== CTA1 (Peroxisomal catalase A), Saccharomyces cerevisiae [P15202] ==

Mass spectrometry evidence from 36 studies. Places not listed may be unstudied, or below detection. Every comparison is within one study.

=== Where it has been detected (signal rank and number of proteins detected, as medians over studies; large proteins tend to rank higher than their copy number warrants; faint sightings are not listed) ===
meiotic cells [#400 of 2600 (1 study)]
cultured cells [#830 of 3400 (25 studies, middle half 400 to 1400)]
colonies [#1100 of 2500 (1 study)]

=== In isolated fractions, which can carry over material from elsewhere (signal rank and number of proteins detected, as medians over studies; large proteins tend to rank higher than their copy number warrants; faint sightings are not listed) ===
cultured cells, mitochondria [#520 of 2600 (3 studies, 140 to 700)]

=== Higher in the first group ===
Saccharomyces cerevisiae P1 strain colonies grown 4 days on GMA medium | whi2 deletion vs wild type | 1.7× (n=3)
Saccharomyces cerevisiae P1 strain colonies grown 4 days on GMA medium | psr1 psr2 double deletion vs wild type | 1.8× (n=3)
Saccharomyces cerevisiae cells | stationary phase vs logarithmic phase, both in YPD medium | quantified only in YPD stationary (n=2)
diploid SK1 budding yeast cells | 5 h vs 0 h in sporulation medium | 2.3× (n=3)
diploid SK1 budding yeast cells | 10 h vs 0 h in sporulation medium | 2.8× (n=3)
BY4741 yeast cells grown in glycerol medium | 4 h at 37 °C vs 25 °C, wild type | 3.2× (n=4)
Saccharomyces cerevisiae BY4741 cells | 2 h glycerol at 37°C vs glucose, wild type | 10× (n=4)
whole cells of Saccharomyces cerevisiae strain BY4741 | oleate vs glucose as carbon source | 280× (n=4)
haploid Saccharomyces cerevisiae cells grown in SCD medium | glucose starvation in SC medium for 20 h vs exponential growth in glucose medium | 21× (n=4)
haploid Saccharomyces cerevisiae cells grown in SCD medium | prior heat shock vs no heat shock, 1 h glucose starvation | 3× (n=4)
haploid Saccharomyces cerevisiae cells grown in SCD medium | prior heat shock vs no heat shock, 20 h glucose starvation | 2.5× (n=4)
mitochondria isolated from Saccharomyces cerevisiae YPH499 cells | Sam37 S194E,S199E,T201E phosphomimetic mutant vs wild type, both at 37 °C | 1.7× (n=4)
mitochondria isolated from Saccharomyces cerevisiae YPH499 cells | 37 °C vs 23 °C in wild type | 1.6× (n=4)

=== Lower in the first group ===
Saccharomyces cerevisiae chemostat cultures at dilution rate 0.2 per hour | nitrogen limitation (C/N 30) vs carbon limitation | 14× (n=2)
Saccharomyces cerevisiae chemostat cultures at dilution rate 0.2 per hour | nitrogen limitation (C/N 50) vs carbon limitation | 25× (n=2)
Saccharomyces cerevisiae chemostat cultures at dilution rate 0.2 per hour | nitrogen limitation (C/N 115) vs carbon limitation | 29× (n=2)
glucose-limited chemostat cultures of Saccharomyces cerevisiae CEN.PK113-7D | two-compartment scale-down system with glucose gradients vs single well-mixed chemostat | 2.1× (n=18)
haploid Saccharomyces cerevisiae cells grown in SCD medium | antimycin A vs no antimycin A, 20 h glucose starvation | 21× (n=4)

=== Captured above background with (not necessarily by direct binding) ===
anti-FLAG pull-downs from lysed mitochondria of Saccharomyces cerevisiae | Phb2-FLAG pull-down vs untagged wild-type control, LDS elution | 5.8× (n=3)